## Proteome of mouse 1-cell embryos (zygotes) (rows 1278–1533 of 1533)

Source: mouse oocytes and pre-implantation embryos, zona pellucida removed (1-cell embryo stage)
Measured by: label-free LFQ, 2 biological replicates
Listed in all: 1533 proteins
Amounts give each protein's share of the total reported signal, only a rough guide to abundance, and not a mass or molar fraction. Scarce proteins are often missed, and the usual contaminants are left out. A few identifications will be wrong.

| Gene | Protein id | Protein | Amount (ppm) | Seen in |
| --- | --- | --- | --- | --- |
| Hpf1 | Q8CFE2 | Histone PARylation factor 1 | 11 | 2/2 |
| Me1 | P06801 | NADP-dependent malic enzyme | 11 | 2/2 |
| Baiap2l1 | Q9DBJ3 | BAR/IMD domain-containing adapter protein 2-like 1 | 11 | 2/2 |
| Ndufs8 | Q8K3J1 | NADH dehydrogenase [ubiquinone] iron-sulfur protein 8, mitochondrial | 11 | 1/2 |
| Slc7a6os | Q7TPE5 | Probable RNA polymerase II nuclear localization protein SLC7A6OS | 11 | 1/2 |
| Abcb6 | Q9DC29 | ATP-binding cassette sub-family B member 6 | 11 | 1/2 |
| Chp1 | P61022 | Calcineurin B homologous protein 1 | 11 | 1/2 |
| Rbm24/Rbm38 | D3Z4I3 | RNA-binding protein 24 | 11 | 1/2 |
| Nudt7 | Q99P30 | Peroxisomal coenzyme A diphosphatase NUDT7 | 11 | 1/2 |
| Ppp4c | P97470 | Serine/threonine-protein phosphatase 4 catalytic subunit | 11 | 1/2 |
| Gfm1 | Q8K0D5 | Elongation factor G, mitochondrial | 11 | 1/2 |
| Rrm2 | P11157 | Ribonucleoside-diphosphate reductase subunit M2 | 11 | 1/2 |
| Ndufb9 | Q9CQJ8 | NADH dehydrogenase [ubiquinone] 1 beta subcomplex subunit 9 | 11 | 1/2 |
| Guk1 | Q64520 | Guanylate kinase | 11 | 1/2 |
| Hmgcs1 | Q8JZK9 | Hydroxymethylglutaryl-CoA synthase, cytoplasmic | 11 | 1/2 |
| Sec22a | Q8BH47 | Vesicle-trafficking protein SEC22a | 11 | 2/2 |
| Ndufs2 | Q91WD5 | NADH dehydrogenase [ubiquinone] iron-sulfur protein 2, mitochondrial | 11 | 1/2 |
| Spag1 | Q80ZX8 | Sperm-associated antigen 1 | 11 | 1/2 |
| Hsd17b7 | O88736 | 3-keto-steroid reductase/17-beta-hydroxysteroid dehydrogenase 7 | 11 | 1/2 |
| Usp46 | P62069 | Ubiquitin carboxyl-terminal hydrolase 46 | 11 | 2/2 |
| Pik3c3 | Q6PF93 | Phosphatidylinositol 3-kinase catalytic subunit type 3 | 11 | 2/2 |
| Rras2 | P62071 | Ras-related protein R-Ras2 | 10 | 1/2 |
| Pdia5 | Q921X9 | Protein disulfide-isomerase A5 | 10 | 2/2 |
| Fars2 | Q99M01 | Phenylalanine--tRNA ligase, mitochondrial | 10 | 1/2 |
| Eif3h | Q91WK2 | Eukaryotic translation initiation factor 3 subunit H | 10 | 1/2 |
| Cul3 | Q9JLV5 | Cullin-3 | 10 | 2/2 |
| Cenpe | Q6RT24 | Centromere-associated protein E | 10 | 1/2 |
| Nup160 | Q9Z0W3 | Nuclear pore complex protein Nup160 | 10 | 2/2 |
| Npc1 | O35604 | NPC intracellular cholesterol transporter 1 | 10 | 1/2 |
| Parp4 | E9PYK3 | Protein mono-ADP-ribosyltransferase PARP4 | 10 | 1/2 |
| Ndufa11 | Q9D8B4 | NADH dehydrogenase [ubiquinone] 1 alpha subcomplex subunit 11 | 10 | 2/2 |
| Ccdc186 | Q8C9S4 | Coiled-coil domain-containing protein 186 | 10 | 1/2 |
| Natd1 | Q9DBW3 | Protein NATD1 | 10 | 1/2 |
| Lman1 | Q9D0F3 | Protein ERGIC-53 | 10 | 1/2 |
| Sall4 | Q8BX22 | Sal-like protein 4 | 10 | 1/2 |
| Znrd2 | P56873 | Protein ZNRD2 | 10 | 1/2 |
| Tollip | Q9QZ06 | Toll-interacting protein | 10 | 1/2 |
| Lsm14a | Q8K2F8 | Protein LSM14 homolog A | 10 | 1/2 |
| Fam114a2 | Q8VE88 | Protein FAM114A2 | 10 | 1/2 |
| Ngly1 | Q9JI78 | Peptide-N(4)-(N-acetyl-beta-glucosaminyl)asparagine amidase | 9.9 | 1/2 |
| Tbcc | Q8VCN9 | Tubulin-specific chaperone C | 9.9 | 2/2 |
| Ntmt1 | Q8R2U4 | N-terminal Xaa-Pro-Lys N-methyltransferase 1 | 9.8 | 2/2 |
| Rnf220 | Q6PDX6 | E3 ubiquitin-protein ligase Rnf220 | 9.8 | 1/2 |
| Acsl4 | Q9QUJ7 | Long-chain-fatty-acid--CoA ligase 4 | 9.7 | 1/2 |
| Hint2 | Q9D0S9 | Adenosine 5'-monophosphoramidase HINT2 | 9.6 | 1/2 |
| Ssb | P32067 | Lupus La protein homolog | 9.6 | 1/2 |
| Ociad1 | Q9CRD0 | OCIA domain-containing protein 1 | 9.6 | 1/2 |
| Ankrd44 | B2RXR6 | Serine/threonine-protein phosphatase 6 regulatory ankyrin repeat subunit B | 9.5 | 1/2 |
| Ndrg4 | Q8BTG7 | Protein NDRG4 | 9.5 | 1/2 |
| Mdm4 | O35618 | Protein Mdm4 | 9.5 | 1/2 |
| Hint3 | Q9CPS6 | Adenosine 5'-monophosphoramidase HINT3 | 9.5 | 1/2 |
| Abr | Q5SSL4 | Active breakpoint cluster region-related protein | 9.5 | 1/2 |
| Oxct1 | Q9D0K2 | Succinyl-CoA:3-ketoacid coenzyme A transferase 1, mitochondrial | 9.4 | 1/2 |
| Ndufa5 | Q9CPP6 | NADH dehydrogenase [ubiquinone] 1 alpha subcomplex subunit 5 | 9.3 | 1/2 |
| Dcun1d5 | Q9CXV9 | DCN1-like protein 5 | 9.2 | 1/2 |
| Plxnb2 | B2RXS4 | Plexin-B2 | 9.2 | 1/2 |
| Tbc1d1 | Q60949 | TBC1 domain family member 1 | 9.2 | 1/2 |
| Msh6 | P54276 | DNA mismatch repair protein Msh6 | 9.2 | 1/2 |
| Picalm | Q7M6Y3 | Phosphatidylinositol-binding clathrin assembly protein | 9.1 | 1/2 |
| Usp47 | Q8BY87 | Ubiquitin carboxyl-terminal hydrolase 47 | 9.1 | 1/2 |
| Prkag1 | O54950 | 5'-AMP-activated protein kinase subunit gamma-1 | 9.1 | 2/2 |
| Preb | Q9WUQ2 | Guanine nucleotide-exchange factor SEC12 | 9.1 | 1/2 |
| Hdhd2 | Q3UGR5 | Haloacid dehalogenase-like hydrolase domain-containing protein 2 | 9 | 2/2 |
| Mospd1 | Q8VEL0 | Motile sperm domain-containing protein 1 | 8.8 | 1/2 |
| Fkbp8 | O35465 | Peptidyl-prolyl cis-trans isomerase FKBP8 | 8.8 | 1/2 |
| Atg12 | Q9CQY1 | Ubiquitin-like protein ATG12 | 8.8 | 1/2 |
| Acyp1 | P56376 | Acylphosphatase-1 | 8.8 | 1/2 |
| Golga2 | Q921M4 | Golgin subfamily A member 2 | 8.7 | 1/2 |
| Dpm1 | O70152 | Dolichol-phosphate mannosyltransferase subunit 1 | 8.7 | 1/2 |
| Mob4 | Q6PEB6 | MOB-like protein phocein | 8.6 | 1/2 |
| Fnta | Q61239 | Protein farnesyltransferase/geranylgeranyltransferase type-1 subunit alpha | 8.6 | 2/2 |
| Nudt14 | Q9D142 | Uridine diphosphate glucose pyrophosphatase NUDT14 | 8.5 | 1/2 |
| Abce1 | P61222 | ATP-binding cassette sub-family E member 1 | 8.4 | 2/2 |
| RtcA | Q9D7H3 | RNA 3'-terminal phosphate cyclase | 8.3 | 1/2 |
| Ube2h | P62257 | Ubiquitin-conjugating enzyme E2 H | 8.2 | 1/2 |
| Agpat2 | Q8K3K7 | 1-acyl-sn-glycerol-3-phosphate acyltransferase beta | 8.1 | 1/2 |
| Prkar1a | Q9DBC7 | cAMP-dependent protein kinase type I-alpha regulatory subunit | 8.1 | 1/2 |
| Senp8 | Q9D2Z4 | Sentrin-specific protease 8 | 8.1 | 2/2 |
| Tars1 | Q9D0R2 | Threonine--tRNA ligase 1, cytoplasmic | 8.1 | 1/2 |
| Cpne3 | Q8BT60 | Copine-3 | 8 | 1/2 |
| Ttc5 | Q99LG4 | Tetratricopeptide repeat protein 5 | 7.9 | 1/2 |
| Zfpl1 | Q9DB43 | Zinc finger protein-like 1 | 7.9 | 1/2 |
| Dhodh | O35435 | Dihydroorotate dehydrogenase (quinone), mitochondrial | 7.9 | 1/2 |
| Prkaca | P05132 | cAMP-dependent protein kinase catalytic subunit alpha | 7.9 | 1/2 |
| Uchl5 | Q9WUP7 | Ubiquitin carboxyl-terminal hydrolase isozyme L5 | 7.9 | 1/2 |
| Ndufa9 | Q9DC69 | NADH dehydrogenase [ubiquinone] 1 alpha subcomplex subunit 9, mitochondrial | 7.9 | 1/2 |
| Cops7b | Q8BV13 | COP9 signalosome complex subunit 7b | 7.8 | 2/2 |
| Apool | Q78IK4 | MICOS complex subunit Mic27 | 7.8 | 1/2 |
| Golph3 | Q9CRA5 | Golgi phosphoprotein 3 | 7.7 | 2/2 |
| Ctsd | P18242 | Cathepsin D | 7.6 | 1/2 |
| Metap2 | O08663 | Methionine aminopeptidase 2 | 7.5 | 1/2 |
| Flii | Q9JJ28 | Protein flightless-1 homolog | 7.5 | 1/2 |
| Nomo1 | Q6GQT9 | BOS complex subunit NOMO1 | 7.5 | 1/2 |
| Ndufs5 | Q99LY9 | NADH dehydrogenase [ubiquinone] iron-sulfur protein 5 | 7.4 | 1/2 |
| Dipk2a | Q3USZ8 | Divergent protein kinase domain 2A | 7.4 | 1/2 |
| Timm13 | P62075 | Mitochondrial import inner membrane translocase subunit Tim13 | 7.3 | 1/2 |
| Csde1 | Q91W50 | Cold shock domain-containing protein E1 | 7.3 | 1/2 |
| Rock1 | P70335 | Rho-associated protein kinase 1 | 7.3 | 1/2 |
| Ndufa2 | Q9CQ75 | NADH dehydrogenase [ubiquinone] 1 alpha subcomplex subunit 2 | 7.1 | 1/2 |
| Zcchc8 | Q9CYA6 | Zinc finger CCHC domain-containing protein 8 | 7.1 | 1/2 |
| Focad | A2AKG8 | Focadhesin | 7 | 1/2 |
| Stt3a | P46978 | Dolichyl-diphosphooligosaccharide--protein glycosyltransferase subunit STT3A | 7 | 1/2 |
| Smc4 | Q8CG47 | Structural maintenance of chromosomes protein 4 | 6.9 | 1/2 |
| Hmces | Q8R1M0 | Abasic site processing protein HMCES | 6.9 | 1/2 |
| Ntpcr | Q9CQA9 | Cancer-related nucleoside-triphosphatase homolog | 6.9 | 2/2 |
| Fdps | Q920E5 | Farnesyl pyrophosphate synthase | 6.8 | 1/2 |
| Impa1 | O55023 | Inositol monophosphatase 1 | 6.8 | 1/2 |
| Sh3glb2 | Q8R3V5 | Endophilin-B2 | 6.8 | 1/2 |
| Fbxo30 | Q8BJL1 | F-box only protein 30 | 6.8 | 1/2 |
| Psmb7 | P70195 | Proteasome subunit beta type-7 | 6.7 | 1/2 |
| Snapin | Q9Z266 | SNARE-associated protein Snapin | 6.7 | 1/2 |
| Atp6v0a2 | P15920 | V-type proton ATPase 116 kDa subunit a 2 | 6.7 | 1/2 |
| Amn1 | B8JKV0 | Protein AMN1 homolog | 6.7 | 1/2 |
| Hspbp1 | Q99P31 | Hsp70-binding protein 1 | 6.7 | 1/2 |
| Pcid2 | Q8BFV2 | PCI domain-containing protein 2 | 6.7 | 1/2 |
| Dicer1 | Q8R418 | Endoribonuclease Dicer | 6.6 | 2/2 |
| Kit | P05532 | Mast/stem cell growth factor receptor Kit | 6.5 | 1/2 |
| Psme3ip1 | Q91WE2 | PSME3-interacting protein | 6.5 | 1/2 |
| Pdcd2l | Q8C5N5 | Programmed cell death protein 2-like | 6.5 | 1/2 |
| Dpcd | Q8BPA8 | Protein DPCD | 6.5 | 1/2 |
| Elavl1 | P70372 | ELAV-like protein 1 | 6.4 | 1/2 |
| Rrm1 | P07742 | Ribonucleoside-diphosphate reductase large subunit | 6.4 | 1/2 |
| Pygb | Q8CI94 | Glycogen phosphorylase, brain form | 6.3 | 1/2 |
| Galk1 | Q9R0N0 | Galactokinase | 6.3 | 1/2 |
| Kcmf1 | Q80UY2 | E3 ubiquitin-protein ligase KCMF1 | 6.3 | 2/2 |
| Cul4a | Q3TCH7 | Cullin-4A | 6.2 | 1/2 |
| Acad10 | Q8K370 | Acyl-CoA dehydrogenase family member 10 | 6.2 | 1/2 |
| Camsap3 | Q80VC9 | Calmodulin-regulated spectrin-associated protein 3 | 6.1 | 1/2 |
| Hmgb1 | P63158 | High mobility group protein B1 | 6.1 | 1/2 |
| Calb1 | P12658 | Calbindin | 6.1 | 1/2 |
| Rae1 | Q8C570 | mRNA export factor | 6.1 | 1/2 |
| Bod1 | Q5SQY2 | Biorientation of chromosomes in cell division protein 1 | 6.1 | 1/2 |
| Trip12 | G5E870 | E3 ubiquitin-protein ligase TRIP12 | 6.1 | 1/2 |
| Trnt1 | Q8K1J6 | CCA tRNA nucleotidyltransferase 1, mitochondrial | 6 | 1/2 |
| Capns1 | O88456 | Calpain small subunit 1 | 6 | 1/2 |
| Wee2 | Q66JT0 | Wee1-like protein kinase 2 | 5.9 | 1/2 |
| Ldhd | Q7TNG8 | Probable D-lactate dehydrogenase, mitochondrial | 5.9 | 1/2 |
| Mlycd | Q99J39 | Malonyl-CoA decarboxylase, mitochondrial | 5.9 | 1/2 |
| Gstz1 | Q9WVL0 | Maleylacetoacetate isomerase | 5.9 | 1/2 |
| Trappc1 | Q5NCF2 | Trafficking protein particle complex subunit 1 | 5.9 | 1/2 |
| Ogt | Q8CGY8 | UDP-N-acetylglucosamine--peptide N-acetylglucosaminyltransferase 110 kDa subunit | 5.9 | 1/2 |
| Rnf34 | Q99KR6 | E3 ubiquitin-protein ligase RNF34 | 5.8 | 1/2 |
| Pde3a | Q9Z0X4 | cGMP-inhibited 3',5'-cyclic phosphodiesterase 3A | 5.8 | 1/2 |
| Ovgp1 | Q62010 | Oviduct-specific glycoprotein | 5.7 | 1/2 |
| Stx18 | Q8VDS8 | Syntaxin-18 | 5.6 | 2/2 |
| Rabggtb | P53612 | Geranylgeranyl transferase type-2 subunit beta | 5.6 | 1/2 |
| Spcs2 | Q9CYN2 | Signal peptidase complex subunit 2 | 5.5 | 1/2 |
| Pfas | Q5SUR0 | Phosphoribosylformylglycinamidine synthase | 5.5 | 1/2 |
| Sf3b6 | P59708 | Splicing factor 3B subunit 6 | 5.5 | 1/2 |
| Xpo5 | Q924C1 | Exportin-5 | 5.4 | 1/2 |
| Tcl1b3 | P56842 | Protein TCL1B3 | 5.4 | 1/2 |
| Acbd7 | Q9D258 | Acyl-CoA-binding domain-containing protein 7 | 5.4 | 1/2 |
| Agps | Q8C0I1 | Alkyldihydroxyacetonephosphate synthase, peroxisomal | 5.4 | 1/2 |
| Rbmxl1/Rbmx | Q91VM5 | RNA binding motif protein, X-linked-like-1 | 5.3 | 1/2 |
| Tmed2 | Q9R0Q3 | Transmembrane emp24 domain-containing protein 2 | 5.3 | 1/2 |
| Lrrfip2 | Q91WK0 | Leucine-rich repeat flightless-interacting protein 2 | 5.2 | 1/2 |
| Bscl2 | Q9Z2E9 | Seipin | 5.2 | 1/2 |
| Otub2 | Q9CQX0 | Ubiquitin thioesterase OTUB2 | 5.2 | 1/2 |
| Vipas39 | Q8BGQ1 | Spermatogenesis-defective protein 39 homolog | 5 | 2/2 |
| Eif3d | O70194 | Eukaryotic translation initiation factor 3 subunit D | 5 | 1/2 |
| Atp2b1/Atp2b4 | G5E829 | Plasma membrane calcium-transporting ATPase 1 | 4.9 | 1/2 |
| Mpc2 | Q9D023 | Mitochondrial pyruvate carrier 2 | 4.9 | 1/2 |
| U2af1/U2af1l4 | Q9D883 | Splicing factor U2AF 35 kDa subunit | 4.8 | 2/2 |
| Csnk1a1 | Q8BK63 | Casein kinase I isoform alpha | 4.7 | 1/2 |
| Gnpat | P98192 | Dihydroxyacetone phosphate acyltransferase | 4.7 | 1/2 |
| Hsdl2 | Q2TPA8 | Hydroxysteroid dehydrogenase-like protein 2 | 4.7 | 1/2 |
| Slc12a7 | Q9WVL3 | Solute carrier family 12 member 7 | 4.6 | 1/2 |
| Nup214 | Q80U93 | Nuclear pore complex protein Nup214 | 4.6 | 1/2 |
| Calcoco1 | Q8CGU1 | Calcium-binding and coiled-coil domain-containing protein 1 | 4.6 | 1/2 |
| Psmg1 | Q9JK23 | Proteasome assembly chaperone 1 | 4.6 | 1/2 |
| Cd2ap | Q9JLQ0 | CD2-associated protein | 4.5 | 1/2 |
| Naa25 | Q8BWZ3 | N-alpha-acetyltransferase 25, NatB auxiliary subunit | 4.5 | 1/2 |
| Mtmr9 | Q9Z2D0 | Myotubularin-related protein 9 | 4.5 | 1/2 |
| Rnh1 | Q91VI7 | Ribonuclease inhibitor | 4.5 | 1/2 |
| Ube2c | Q9D1C1 | Ubiquitin-conjugating enzyme E2 C | 4.5 | 1/2 |
| Elac2 | Q80Y81 | Zinc phosphodiesterase ELAC protein 2 | 4.4 | 1/2 |
| Eif2ak4 | Q9QZ05 | eIF-2-alpha kinase GCN2 | 4.4 | 1/2 |
| Use1 | Q9CQ56 | Vesicle transport protein USE1 | 4.4 | 1/2 |
| Ssu72 | Q9CY97 | RNA polymerase II subunit A C-terminal domain phosphatase SSU72 | 4.3 | 2/2 |
| Ap3m1/Ap3m2 | Q9JKC8 | AP-3 complex subunit mu-1 | 4.2 | 1/2 |
| Mcm7 | Q61881 | DNA replication licensing factor MCM7 | 4.2 | 1/2 |
| Pmpca | Q9DC61 | Mitochondrial-processing peptidase subunit alpha | 4.2 | 2/2 |
| Lztfl1 | Q9JHQ5 | Leucine zipper transcription factor-like protein 1 | 4.2 | 1/2 |
| Hectd3 | Q3U487 | E3 ubiquitin-protein ligase HECTD3 | 4.1 | 1/2 |
| Nbr1 | P97432 | Next to BRCA1 gene 1 protein | 4.1 | 1/2 |
| Tdrp | Q8C5P7 | Testis development-related protein | 4.1 | 1/2 |
| Cobll1 | Q3UMF0 | Cordon-bleu protein-like 1 | 4.1 | 1/2 |
| Mapk8 | Q91Y86 | Mitogen-activated protein kinase 8 | 4 | 1/2 |
| Tpr | F6ZDS4 | Nucleoprotein TPR | 4 | 1/2 |
| Wbp2 | P97765 | WW domain-binding protein 2 | 4 | 1/2 |
| Efl1 | Q8C0D5 | Elongation factor-like GTPase 1 | 4 | 1/2 |
| Mcat | Q8R3F5 | Malonyl-CoA-acyl carrier protein transacylase, mitochondrial | 3.9 | 1/2 |
| Oosp3 | G5E8D7 | Oocyte-secreted protein 3 | 3.9 | 1/2 |
| Myo10 | F8VQB6 | Unconventional myosin-X | 3.9 | 1/2 |
| Mllt10 | O54826 | Protein AF-10 | 3.9 | 1/2 |
| Mtch1 | Q791T5 | Mitochondrial carrier homolog 1 | 3.9 | 1/2 |
| Twf2 | Q9Z0P5 | Twinfilin-2 | 3.8 | 1/2 |
| Prmt1 | Q9JIF0 | Protein arginine N-methyltransferase 1 | 3.8 | 1/2 |
| Nsdhl | Q9R1J0 | Sterol-4-alpha-carboxylate 3-dehydrogenase, decarboxylating | 3.8 | 1/2 |
| Rchy1 | Q9CR50 | RING finger and CHY zinc finger domain-containing protein 1 | 3.8 | 1/2 |
| Esrp1 | Q3US41 | Epithelial splicing regulatory protein 1 | 3.8 | 1/2 |
| Rdh12 | Q8BYK4 | Retinol dehydrogenase 12 | 3.8 | 1/2 |
| Csad | Q9DBE0 | Cysteine sulfinic acid decarboxylase | 3.7 | 1/2 |
| Scyl2 | Q8CFE4 | SCY1-like protein 2 | 3.7 | 1/2 |
| Scfd2 | Q8BTY8 | Sec1 family domain-containing protein 2 | 3.6 | 1/2 |
| Mtfr1l | Q9CWE0 | Mitochondrial fission regulator 1-like | 3.5 | 1/2 |
| Fasn | P19096 | Fatty acid synthase | 3.5 | 1/2 |
| Gspt2 | Q149F3 | Eukaryotic peptide chain release factor GTP-binding subunit ERF3B | 3.5 | 1/2 |
| Mto1 | Q923Z3 | 5-taurinomethyluridine-[tRNA] synthase subunit MTO1, mitochondrial | 3.5 | 1/2 |
| Fyco1 | Q8VDC1 | FYVE and coiled-coil domain-containing protein 1 | 3.3 | 1/2 |
| Heatr6 | Q6P1G0 | HEAT repeat-containing protein 6 | 3.3 | 1/2 |
| Cyfip1 | Q7TMB8 | Cytoplasmic FMR1-interacting protein 1 | 3.2 | 1/2 |
| Ubr3 | Q5U430 | E3 ubiquitin-protein ligase UBR3 | 3.2 | 1/2 |
| Golm1 | Q91XA2 | Golgi membrane protein 1 | 3.2 | 1/2 |
| Wwc2 | Q6NXJ0 | Protein WWC2 | 3.1 | 1/2 |
| Dars1 | Q922B2 | Aspartate--tRNA ligase, cytoplasmic | 3.1 | 1/2 |
| Kctd5 | Q8VC57 | BTB/POZ domain-containing protein KCTD5 | 3 | 1/2 |
| Hmbs | P22907 | Porphobilinogen deaminase | 3 | 2/2 |
| Wdr20 | Q9D5R2 | WD repeat-containing protein 20 | 2.9 | 1/2 |
| Tspan14 | Q8QZY6 | Tetraspanin-14 | 2.9 | 1/2 |
| Rictor | Q6QI06 | Rapamycin-insensitive companion of mTOR | 2.9 | 1/2 |
| Rtn4 | Q99P72 | Reticulon-4 | 2.8 | 1/2 |
| Kif2c | Q922S8 | Kinesin-like protein KIF2C | 2.8 | 1/2 |
| Pelo | Q80X73 | Protein pelota homolog | 2.8 | 1/2 |
| Spast | Q9QYY8 | Spastin | 2.8 | 1/2 |
| Mia2 | Q91ZV0 | Melanoma inhibitory activity protein 2 | 2.7 | 1/2 |
| Clptm1 | Q8VBZ3 | Putative lipid scramblase CLPTM1 | 2.7 | 1/2 |
| Wapl | Q65Z40 | Wings apart-like protein homolog | 2.7 | 1/2 |
| Naa40 | Q8VE10 | N-alpha-acetyltransferase 40 | 2.6 | 1/2 |
| Zfp57 | Q8C6P8 | Zinc finger protein 57 | 2.6 | 1/2 |
| Dera | Q91YP3 | Deoxyribose-phosphate aldolase | 2.5 | 1/2 |
| Flna | Q8BTM8 | Filamin-A | 2.5 | 1/2 |
| Tsnax | Q9QZE7 | Translin-associated protein X | 2.4 | 1/2 |
| Fadd | Q61160 | FAS-associated death domain protein | 2.1 | 1/2 |
| Ppm1h | Q3UYC0 | Protein phosphatase 1H | 2.1 | 1/2 |
| Dsn1 | Q9CYC5 | Kinetochore-associated protein DSN1 homolog | 2 | 1/2 |
| Kpna4 | O35343 | Importin subunit alpha-3 | 1.9 | 1/2 |
| Tnks1bp1 | P58871 | 182 kDa tankyrase-1-binding protein | 1.8 | 1/2 |
| Ufl1 | Q8CCJ3 | E3 UFM1-protein ligase 1 | 1.8 | 1/2 |
| Pex6 | Q99LC9 | Peroxisomal ATPase PEX6 | 1.7 | 1/2 |
| Ptp4a1 | Q63739 | Protein tyrosine phosphatase type IVA 1 | 1.4 | 1/2 |
| Pex3 | Q9QXY9 | Peroxisomal biogenesis factor 3 | 1.4 | 1/2 |
| Gch1 | Q05915 | GTP cyclohydrolase 1 | 1.3 | 1/2 |
| Gcn1 | E9PVA8 | Stalled ribosome sensor GCN1 | 1.2 | 1/2 |
| Tdp1 | Q8BJ37 | Tyrosyl-DNA phosphodiesterase 1 | 1.2 | 1/2 |
| Washc2 | Q6PGL7 | WASH complex subunit 2 | 1.1 | 1/2 |
| Klhl18 | E9Q4F2 | Kelch-like protein 18 | 0.77 | 1/2 |
| Gucy2e | P52785 | Retinal guanylyl cyclase 1 | 0.68 | 1/2 |
| Naprt | Q8CC86 | Nicotinate phosphoribosyltransferase | 0.64 | 1/2 |
| Washc5 | Q8C2E7 | WASH complex subunit 5 | 0.55 | 1/2 |
| Hells | Q60848 | Lymphocyte-specific helicase | 0.49 | 1/2 |
| Add1 | Q9QYC0 | Alpha-adducin | 0.49 | 1/2 |
| Git1 | Q68FF6 | ARF GTPase-activating protein GIT1 | 0.44 | 1/2 |
| Taf8 | Q9EQH4 | Transcription initiation factor TFIID subunit 8 | 0.28 | 1/2 |
| Chmp1a | Q921W0 | Charged multivesicular body protein 1a | 0.23 | 1/2 |
| Nf1 | Q04690 | Neurofibromin | 0.2 | 1/2 |